## XP_017272986.1 – alcohol dehydrogenase class-3, Kryptolebias marmoratus

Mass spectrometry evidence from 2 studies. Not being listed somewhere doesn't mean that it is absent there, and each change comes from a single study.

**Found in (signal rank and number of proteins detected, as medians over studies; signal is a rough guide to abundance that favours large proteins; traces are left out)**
liver [#150 of 800 (1 study)]
gonad [#130 of 370 (1 study)]
forebrain [#500 of 1200 (1 study)]